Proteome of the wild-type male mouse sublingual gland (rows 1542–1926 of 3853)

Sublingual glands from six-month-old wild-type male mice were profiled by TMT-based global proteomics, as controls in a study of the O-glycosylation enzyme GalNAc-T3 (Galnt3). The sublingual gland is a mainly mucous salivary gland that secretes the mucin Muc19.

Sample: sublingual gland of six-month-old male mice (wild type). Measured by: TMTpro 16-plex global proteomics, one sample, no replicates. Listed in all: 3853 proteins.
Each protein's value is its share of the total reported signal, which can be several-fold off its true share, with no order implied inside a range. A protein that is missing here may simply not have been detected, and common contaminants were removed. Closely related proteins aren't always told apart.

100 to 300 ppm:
gene,protein_name
Cpsf6,Cleavage and polyadenylation specificity factor subunit 6
Creld2,Protein disulfide isomerase Creld2
Ewsr1,RNA-binding protein EWS
Farp1,"FERM, ARHGEF and pleckstrin domain-containing protein 1"
Gmfb,Glia maturation factor beta
Impa1,Inositol monophosphatase 1
Lrrc47,Leucine-rich repeat-containing protein 47
Mgat2,"Alpha-1,6-mannosyl-glycoprotein 2-beta-N-acetylglucosaminyltransferase"
Msi2,RNA-binding protein Musashi homolog 2
Mtdh,Protein LYRIC
Myof,Myoferlin
Pdcd5,Programmed cell death protein 5
Prps1,Ribose-phosphate pyrophosphokinase 1
Ptgr3,Prostaglandin reductase-3
Qsox2,Sulfhydryl oxidase 2
Rab27a,Ras-related protein Rab-27A
Slc26a2,Sulfate transporter
Smtn,Smoothelin
Tm9sf1,Transmembrane 9 superfamily member 1

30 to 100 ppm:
gene,protein
Aacs,Acetoacetyl-CoA synthetase
Aak1,AP2-associated protein kinase 1
Abcd3,ATP-binding cassette sub-family D member 3
Abhd11,sn-1-specific diacylglycerol lipase ABHD11
Abhd16a,Phosphatidylserine lipase ABHD16A
Ace,Angiotensin-converting enzyme
Acot7,Cytosolic acyl coenzyme A thioester hydrolase
Acp3,Prostatic acid phosphatase
Acyp1,Acylphosphatase-1
Adi1,Acireductone dioxygenase
Ago2,Protein argonaute-2
Akr1b7,Aldo-keto reductase family 1 member B7
Alad,Delta-aminolevulinic acid dehydratase
Aldh3a1,"Aldehyde dehydrogenase, dimeric NADP-preferring"
Alg2,"Alpha-1,3/1,6-mannosyltransferase ALG2"
Ank2,Ankyrin-2
Ano1,Anoctamin-1
Ap3s1,AP-3 complex subunit sigma-1
Apex1,DNA repair nuclease/redox regulator APEX1
Apoc1,Apolipoprotein C-I
Apoo,MICOS complex subunit Mic26
Apool,MICOS complex subunit Mic27
App,Amyloid-beta precursor protein
Aqp5,Aquaporin-5
Arfgef1,Brefeldin A-inhibited guanine nucleotide-exchange protein 1
Arglu1,Arginine and glutamate-rich protein 1
Arhgef10l,Rho guanine nucleotide exchange factor 10-like protein
Arpc5l,Actin-related protein 2/3 complex subunit 5-like protein
Arpin,Arpin
Atg3,Ubiquitin-like-conjugating enzyme ATG3
Atg5,Autophagy protein 5
Atg7,Ubiquitin-like modifier-activating enzyme ATG7
Atp1b3,Sodium/potassium-transporting ATPase subunit beta-3
Atp5f1d,"ATP synthase F(1) complex subunit delta, mitochondrial"
Atp6v1d,V-type proton ATPase subunit D
Atp6v1f,V-type proton ATPase subunit F
Atxn2l,Ataxin-2-like protein
Bag1,BAG family molecular chaperone regulator 1
Bag5,BAG family molecular chaperone regulator 5
Bckdha,"2-oxoisovalerate dehydrogenase subunit alpha, mitochondrial"
Bet1l,BET1-like protein
Bin1,Myc box-dependent-interacting protein 1
Birc6,Dual E2 ubiquitin-conjugating enzyme/E3 ubiquitin-protein ligase BIRC6
Bola2,BolA-like protein 2
Bpgm,Bisphosphoglycerate mutase
Bsdc1,BSD domain-containing protein 1
Bsg,Basigin
Btf3l4,Transcription factor BTF3 homolog 4
C1galt1c1,C1GALT1-specific chaperone 1
Ca3,Carbonic anhydrase 3
Cab39l,Calcium-binding protein 39-like
Cacybp,Calcyclin-binding protein
Capg,Macrophage-capping protein
Capns1,Calpain small subunit 1
Capza1,F-actin-capping protein subunit alpha-1
Cd44,CD44 antigen
Cd63,CD63 antigen
Cd82,CD82 antigen
Cdc42bpb,Serine/threonine-protein kinase MRCK beta
Cdc5l,Cell division cycle 5-like protein
Cdk5,Cyclin-dependent kinase 5
Cdv3,Protein CDV3
Celf1,CUGBP Elav-like family member 1
Cfb,Complement factor B
Chchd2,Coiled-coil-helix-coiled-coil-helix domain-containing protein 2
Chid1,Chitinase domain-containing protein 1
Chmp1a,Charged multivesicular body protein 1a
Chmp5,Charged multivesicular body protein 5
Chst9,Carbohydrate sulfotransferase 9
Cisd1,CDGSH iron-sulfur domain-containing protein 1
Ckm,Creatine kinase M-type
Cldn3,Claudin-3
Clu,Clusterin
Cmbl,Carboxymethylenebutenolidase homolog
Cnbp,CCHC-type zinc finger nucleic acid binding protein
Coasy,Bifunctional coenzyme A synthase
Cog8,Conserved oligomeric Golgi complex subunit 8
Col4a1,Collagen alpha-1(IV) chain
Col6a6,Collagen alpha-6(VI) chain
Colgalt1,Procollagen galactosyltransferase 1
Cpq,Carboxypeptidase Q
Crip1,Cysteine-rich protein 1
Crk,Adapter molecule crk
Cryz,Quinone oxidoreductase
Csnk2a1,Casein kinase II subunit alpha
Ctbp2,C-terminal-binding protein 2
Cth,Cystathionine gamma-lyase
Ctps2,CTP synthase 2
Cux1,Protein CASP
Cyrib,CYFIP-related Rac1 interactor B
Czib,CXXC motif containing zinc binding protein
Dad1,Dolichyl-diphosphooligosaccharide--protein glycosyltransferase subunit DAD1
Dazap1,DAZ-associated protein 1
Dctn3,Dynactin subunit 3
Ddah1,"N(G),N(G)-dimethylarginine dimethylaminohydrolase 1"
Ddrgk1,DDRGK domain-containing protein 1
Ddx42,ATP-dependent RNA helicase DDX42
Dek,Protein DEK
Dpp7,Dipeptidyl peptidase 2
Dusp3,Dual specificity protein phosphatase 3
Dym,Dymeclin
Echdc1,Ethylmalonyl-CoA decarboxylase
Eci2,Enoyl-CoA delta isomerase 2
Eef2k,Eukaryotic elongation factor 2 kinase
Efl1,Elongation factor-like GTPase 1
Ehd1,EH domain-containing protein 1
Ehhadh,Peroxisomal bifunctional enzyme
Eif3g,Eukaryotic translation initiation factor 3 subunit G
Eif3k,Eukaryotic translation initiation factor 3 subunit K
Eif3m,Eukaryotic translation initiation factor 3 subunit M
Eif6,Eukaryotic translation initiation factor 6
Elmo1,Engulfment and cell motility protein 1
Emc2,ER membrane protein complex subunit 2
Engase,Cytosolic endo-beta-N-acetylglucosaminidase
Enpp3,Ectonucleotide pyrophosphatase/phosphodiesterase family member 3
Epb41l1,Band 4.1-like protein 1
Eps8l2,Epidermal growth factor receptor kinase substrate 8-like protein 2
Ero1a,ERO1-like protein alpha
Esyt2,Extended synaptotagmin-2
F11r,Junctional adhesion molecule A
F13a1,Coagulation factor XIII A chain
Faah,Fatty-acid amide hydrolase 1
Faf2,FAS-associated factor 2
Fahd2a,"Oxaloacetate tautomerase Fahd2a, mitochondrial"
Fam107b,Protein FAM107B
Fam20b,Glycosaminoglycan xylosylkinase
Fam98b,Protein FAM98B
Fdxr,"NADPH:adrenodoxin oxidoreductase, mitochondrial"
Fech,"Ferrochelatase, mitochondrial"
Fgl2,Fibroleukin
Flot1,Flotillin-1
Fry,Protein furry homolog
Fuom,Fucose mutarotase
G3bp1,Ras GTPase-activating protein-binding protein 1
Gcc1,GRIP and coiled-coil domain-containing protein 1
Gdpd1,Lysophospholipase D GDPD1
Get3,ATPase GET3
Gfer,FAD-linked sulfhydryl oxidase ALR
Ggt1,Glutathione hydrolase 1 proenzyme
Gls,"Glutaminase kidney isoform, mitochondrial"
Gltp,Glycolipid transfer protein
Gm2a,Ganglioside GM2 activator
Gna11,Guanine nucleotide-binding protein subunit alpha-11
Gnmt,Glycine N-methyltransferase
Gpr108,Protein GPR108
Gpt,Alanine aminotransferase 1
Gpt2,Alanine aminotransferase 2
Gpx4,Phospholipid hydroperoxide glutathione peroxidase GPX4
Grn,Progranulin
Gstt1,Glutathione S-transferase theta-1
H2-D1,"H-2 class I histocompatibility antigen, D-B alpha chain"
Hcfc1,Host cell factor 1
Hdac2,Histone deacetylase 2
Hdhd2,Haloacid dehalogenase-like hydrolase domain-containing protein 2
Hebp1,Heme-binding protein 1
Hmbs,Porphobilinogen deaminase
Hnrnpdl,Heterogeneous nuclear ribonucleoprotein D-like
Hprt1,Hypoxanthine-guanine phosphoribosyltransferase
Hsbp1,Heat shock factor-binding protein 1
Hsd17b11,Estradiol 17-beta-dehydrogenase 11
Hsdl1,Inactive hydroxysteroid dehydrogenase-like protein 1
Hspa13,Heat shock 70 kDa protein 13
Hspb8,Heat shock protein beta-8
Iah1,Isoamyl acetate-hydrolyzing esterase 1 homolog
Igbp1,Immunoglobulin-binding protein 1
Impdh1,Inosine-5'-monophosphate dehydrogenase 1
Ipo7,Importin-7
Isca2,"Iron-sulfur cluster assembly 2 homolog, mitochondrial"
Isg20,Interferon-stimulated gene 20 kDa protein
Isoc2b,Isochorismatase domain-containing protein 2B
Itga3,Integrin alpha-3
Itih4,"Inter alpha-trypsin inhibitor, heavy chain 4"
Kctd12,BTB/POZ domain-containing protein KCTD12
Kiaa2013,Uncharacterized protein KIAA2013
Klc3,Kinesin light chain 3
Kpna3,Importin subunit alpha-4
Kyat1,Kynurenine--oxoglutarate transaminase 1
Lamc3,Laminin subunit gamma-3
Larp1,La-related protein 1
Larp4,La-related protein 4
Llgl2,LLGL scribble cell polarity complex component 2
Lmf2,Lipase maturation factor 2
Lmod1,Leiomodin-1
Lrrc1,Leucine-rich repeat-containing protein 1
Lsm2,U6 snRNA-associated Sm-like protein LSm2
Lsm6,U6 snRNA-associated Sm-like protein LSm6
Lsm7,U6 snRNA-associated Sm-like protein LSm7
Lztfl1,Leucine zipper transcription factor-like protein 1
Macrod1,ADP-ribose glycohydrolase MACROD1
Magohb,Protein mago nashi homolog 2
Magt1,Dolichyl-diphosphooligosaccharide--protein glycosyltransferase subunit MAGT1
Man2c1,Alpha-mannosidase 2C1
Mapk3,Mitogen-activated protein kinase 3
Mapk9,Mitogen-activated protein kinase 9
Mapt,Microtubule-associated protein tau
Marcks,Myristoylated alanine-rich C-kinase substrate
Mbnl2,Muscleblind-like protein 2
Mcts1,Malignant T-cell-amplified sequence 1
Mlycd,"Malonyl-CoA decarboxylase, mitochondrial"
Mme,Neprilysin
Mpc1,Mitochondrial pyruvate carrier 1
Mpi,Mannose-6-phosphate isomerase
Mprip,Myosin phosphatase Rho-interacting protein
Mrpl12,Large ribosomal subunit protein bL12m
Mta2,Metastasis-associated protein MTA2
Mycbp,c-Myc-binding protein
Myef2,Myelin expression factor 2
Myg1,MYG1 exonuclease
Myo18a,Unconventional myosin-XVIIIa
Nap1l1,Nucleosome assembly protein 1-like 1
Nceh1,Neutral cholesterol ester hydrolase 1
Nck2,Cytoplasmic protein NCK2
Ndufa3,NADH dehydrogenase [ubiquinone] 1 alpha subcomplex subunit 3
Ndufa5,NADH dehydrogenase [ubiquinone] 1 alpha subcomplex subunit 5
Ndufb6,NADH dehydrogenase [ubiquinone] 1 beta subcomplex subunit 6
Ndufb8,"NADH dehydrogenase [ubiquinone] 1 beta subcomplex subunit 8, mitochondrial"
Ngly1,Peptide-N(4)-(N-acetyl-beta-glucosaminyl)asparagine amidase
Nhlrc2,NHL repeat-containing protein 2
Nhlrc3,NHL repeat-containing protein 3
Nhsl3,NHS-like protein 3
Npepl1,Probable aminopeptidase NPEPL1
Nptn,Neuroplastin
Nsun2,RNA cytosine C(5)-methyltransferase NSUN2
Nt5c3a,Cytosolic 5'-nucleotidase 3A
Nup155,Nuclear pore complex protein Nup155
Odr4,Protein odr-4 homolog
Ostf1,Osteoclast-stimulating factor 1
P01644,Ig kappa chain V-V region HP R16.7
P01864,Ig gamma-2A chain C region secreted form
Pacsin3,Protein kinase C and casein kinase II substrate protein 3
Pafah1b2,Platelet-activating factor acetylhydrolase IB subunit alpha2
Pcyox1,Prenylcysteine oxidase 1
Pdcd10,Programmed cell death protein 10
Pde2a,"cGMP-dependent 3',5'-cyclic phosphodiesterase"
Pdk3,"[Pyruvate dehydrogenase (acetyl-transferring)] kinase isozyme 3, mitochondrial"
Pdlim7,PDZ and LIM domain protein 7
Pef1,Peflin
Pfdn1,Prefoldin subunit 1
Pfdn2,Prefoldin subunit 2
Phf5a,PHD finger-like domain-containing protein 5A
Picalm,Phosphatidylinositol-binding clathrin assembly protein
Pitpnb,Phosphatidylinositol transfer protein beta isoform
Plbd2,Putative phospholipase B-like 2
Ppm1a,Protein phosphatase 1A
Ppm1g,Protein phosphatase 1G
Ppm1l,Protein phosphatase 1L
Ppp1r12b,Protein phosphatase 1 regulatory subunit 12B
Prkaa2,5'-AMP-activated protein kinase catalytic subunit alpha-2
Prkag1,5'-AMP-activated protein kinase subunit gamma-1
Prkar2b,cAMP-dependent protein kinase type II-beta regulatory subunit
Prkcd,Protein kinase C delta type
Prorsd1,Prolyl-tRNA synthetase associated domain-containing protein 1
Prpf31,U4/U6 small nuclear ribonucleoprotein Prp31
Prpf40a,Pre-mRNA-processing factor 40 homolog A
Prpf6,Pre-mRNA-processing factor 6
Prph,Peripherin
Prxl2a,Peroxiredoxin-like 2A
Psmd7,26S proteasome non-ATPase regulatory subunit 7
Ptbp3,Polypyrimidine tract-binding protein 3
Ptges2,Prostaglandin E synthase 2
Ptgr2,Prostaglandin reductase 2
Ptpa,Serine/threonine-protein phosphatase 2A activator
Ptrh2,"Peptidyl-tRNA hydrolase 2, mitochondrial"
Q6PIU9,Uncharacterized protein FLJ45252 homolog
Rab35,Ras-related protein Rab-35
Rab5b,Ras-related protein Rab-5B
Rabep2,Rab GTPase-binding effector protein 2
Rabl3,Rab-like protein 3
Rabl6,Rab-like protein 6
Rangap1,Ran GTPase-activating protein 1
Rbm25,RNA-binding protein 25
Rbm8a,RNA-binding protein 8A
Rheb,GTP-binding protein Rheb
Rhoc,Rho-related GTP-binding protein RhoC
Rhog,Rho-related GTP-binding protein RhoG
Rhot1,Mitochondrial Rho GTPase 1
Rmdn1,Regulator of microtubule dynamics protein 1
Sart3,"Spliceosome associated factor 3, U4/U6 recycling protein"
Scamp3,Secretory carrier-associated membrane protein 3
Scfd2,Sec1 family domain-containing protein 2
Sdf4,45 kDa calcium-binding protein
Sdr39u1,Epimerase family protein SDR39U1
Sel1l,Protein sel-1 homolog 1
Selenoo,"Protein adenylyltransferase SelO, mitochondrial"
Serpina1d,Alpha-1-antitrypsin 1-4
Serpinh1,Serpin H1
Setd3,Actin-histidine N-methyltransferase
Sf1,Splicing factor 1
Sf3b6,Splicing factor 3B subunit 6
Sh2d4a,SH2 domain-containing protein 4A
Sh3bgrl,Adapter Sh3bgrl
Sh3bgrl3,SH3 domain-binding glutamic acid-rich-like protein 3
Sirt2,NAD-dependent protein deacetylase sirtuin-2
Skt,Sickle tail protein
Slc25a20,Mitochondrial carnitine/acylcarnitine carrier protein
Slc30a7,Zinc transporter 7
Slc4a1,Band 3 anion transport protein
Slmap,Sarcolemmal membrane-associated protein
Smap,Small acidic protein
Smap2,Stromal membrane-associated protein 2
Smarca5,SWI/SNF-related matrix-associated actin-dependent regulator of chromatin subfamily A member 5
Smu1,WD40 repeat-containing protein SMU1
Snap23,Synaptosomal-associated protein 23
Sncg,Gamma-synuclein
Snrnp40,U5 small nuclear ribonucleoprotein 40 kDa protein
Snrpb2,U2 small nuclear ribonucleoprotein B''
Snrpe,Small nuclear ribonucleoprotein E
Snx9,Sorting nexin-9
Soat1,Sterol O-acyltransferase 1
Son,Protein SON
Sorbs3,Vinexin
Sp100,Nuclear autoantigen Sp-100
Spag9,C-Jun-amino-terminal kinase-interacting protein 4
Spats2l,SPATS2-like protein
Spcs1,Signal peptidase complex subunit 1
Spcs3,Signal peptidase complex subunit 3
Srp9,Signal recognition particle 9 kDa protein
Srsf6,Serine/arginine-rich splicing factor 6
Ssbp1,"Single-stranded DNA-binding protein, mitochondrial"
St14,Suppressor of tumorigenicity 14 protein homolog
Stat1,Signal transducer and activator of transcription 1
Stoml2,"Stomatin-like protein 2, mitochondrial"
Stxbp2,Syntaxin-binding protein 2
Stxbp3,Syntaxin-binding protein 3
Suox,"Sulfite oxidase, mitochondrial"
Supt5h,Transcription elongation factor SPT5
Syne2,Nesprin-2
Synj2bp,Synaptojanin-2-binding protein
Sypl1,Synaptophysin-like protein 1
Tacc2,Transforming acidic coiled-coil-containing protein 2
Tbca,Tubulin-specific chaperone A
Tbl2,Transducin beta-like protein 2
Tcea1,Transcription elongation factor A protein 1
Tesc,Calcineurin B homologous protein 3
Tgfb1i1,Transforming growth factor beta-1-induced transcript 1 protein
Thnsl2,Threonine synthase-like 2
Timm50,Mitochondrial import inner membrane translocase subunit TIM50
Timm8b,Mitochondrial import inner membrane translocase subunit Tim8 B
Tmem109,Voltage-gated monoatomic cation channel TMEM109
Tmem63a,Mechanosensitive cation channel TMEM63A
Tollip,Toll-interacting protein
Tomm40,Mitochondrial import receptor subunit TOM40 homolog
Tor1aip1,Torsin-1A-interacting protein 1
Tpd52l1,Tumor protein D53
Tra2b,Transformer-2 protein homolog beta
Trnt1,"CCA tRNA nucleotidyltransferase 1, mitochondrial"
Tsn,Translin
Tuba1c,Tubulin alpha-1C chain
Uba3,NEDD8-activating enzyme E1 catalytic subunit
Uba6,Ubiquitin-like modifier-activating enzyme 6
Ufd1,Ubiquitin recognition factor in ER-associated degradation protein 1
Ufsp2,Ufm1-specific protease 2
Unc45a,Protein unc-45 homolog A
Urah,5-hydroxyisourate hydrolase
Usp7,Ubiquitin carboxyl-terminal hydrolase 7
Vbp1,Prefoldin subunit 3
Vill,Villin-like protein
Vmac,Vimentin-type intermediate filament-associated coiled-coil protein
Vps25,Vacuolar protein-sorting-associated protein 25
Vps26a,Vacuolar protein sorting-associated protein 26A
Vps26b,Vacuolar protein sorting-associated protein 26B
Wdr37,WD repeat-containing protein 37
Yipf3,Protein YIPF3
Yipf4,Protein YIPF4
Zc3hav1,Zinc finger CCCH-type antiviral protein 1
Zyx,Zyxin